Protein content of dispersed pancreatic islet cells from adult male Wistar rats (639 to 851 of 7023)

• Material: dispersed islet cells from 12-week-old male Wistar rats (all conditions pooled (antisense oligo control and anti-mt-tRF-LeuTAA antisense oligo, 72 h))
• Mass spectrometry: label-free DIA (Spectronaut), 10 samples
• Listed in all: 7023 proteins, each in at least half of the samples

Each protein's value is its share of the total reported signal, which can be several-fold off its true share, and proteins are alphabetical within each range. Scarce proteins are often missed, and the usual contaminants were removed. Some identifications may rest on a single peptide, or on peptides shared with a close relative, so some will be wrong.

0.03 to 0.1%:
• Aga
• Cnnm1
• Dync1li1
• Etfdh
• Fkbp11
• Mt-co2
• Myo1d
• Psmd13
• Psmg2
• Rpl23
• Srsf4

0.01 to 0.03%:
• Acadl
• Acadvl
• Acin1
• Agl
• Ahnak
• Ak3
• Akap9
• Anxa2
• Ap2a1
• Ap2b1
• Ap3b2
• Arsb
• Atp1b1
• Atp6v1e1
• Atp6v1h
• Bcat2
• C1qbp
• Cadps
• Calcb
• Capza2
• Cars
• Cisd1
• Cisd2
• Col1a1
• Cpd
• Creld2
• Crmp1
• Cse1l
• Ctnnb1
• Ctsd
• Cyb5b
• Cyb5r3
• Dad1
• Dbt
• Ddx6
• Dhrs7
• Dhx15
• Dlst
• Dnaja1
• Dnajb11
• Dnajc13
• Dpysl5
• Echs1
• Ecpas
• Edc4
• Eif2s1
• Eif3d
• Eif3e
• Eif3g
• Eif3i
• Eif4a1
• Eif4e
• Eif4g2
• Eif5
• Epdr1
• Eps15l1
• Eps8l2
• Fkbp1a
• Flnc
• Fubp1
• G3bp1
• Ggh
• Glb1
• Glod4
• Glrx3
• Gnas
• Gnb1
• Gpsm1
• Grb2
• Gsr
• Gss
• Hid1
• Hip1r
• Hmox1
• Hnrnpf
• Hsd17b10
• Huwe1
• Iars2
• Igfbp4
• Ilf3
• Impa1
• Itpr3
• Ivd
• Lima1
• Lmnb2
• LOC100360057
• LOC108348180
• Lrba
• Lrpap1
• Lrrc47
• Lta4h
• Map2
• Map2k1
• Map4
• Mapk1
• Mccc1
• Mccc2
• Mcm2
• Me2
• Mia2
• Mlxipl
• Mthfd1
• Mybbp1a
• Myo1c
• Myo6
• Nap1l1
• Nap1l4
• Nbas
• Ndufa10
• Ndufa2
• Ndufa9
• Ndufb10
• Ndufs3
• Nipsnap1
• Nit1
• Nploc4
• Opa1
• Ostc
• Pafah1b3
• Pgm2
• Pgrmc2
• Plbd2
• Pld3
• Ppid
• Ppp1r1a
• Ppp1r7
• Ppp2ca
• Prpf19
• Prrc1
• Psma1
• Psma6
• Psmb1
• Psmb6
• Psmc4
• Psmc5
• Psmd3
• Psmd7
• Psme2
• Ptpn23
• Pura
• Qdpr
• Rab18
• Rab1b
• Rab3b
• Rab3d
• Rad23b
• Rangap1
• Rap1a
• Rbbp4
• Rbm14
• Rbmx
• Rida
• Rpl18a
• Rpl36
• Rplp1
• Rps23
• Rtcb
• Rtn3
• Sardh
• Scarb2
• Scfd1
• Scpep1
• Sec11a
• Sec24c
• Septin9
• Sf3b1
• Sf3b2
• Sf3b3
• Slc25a11
• Slc25a20
• Snrpd2
• Snu13
• Snx2
• Spcs2
• Srsf2
• Srsf7
• Ssb
• St13
• Stat3
• Surf4
• Synpo2
• Tapbp
• Tecr
• Tfg
• Thop1
• Timp1
• Tjp1
• Top1
• Tpd52l2
• Tpp2
• Ttll12
• Txnrd1
• U2af2
• Uba6
• Ugt1a6
• Ugt1a7c
• Upf1
• Uqcrc2
• Vdac3
• Vps13c
• Vps35
• Vwa5a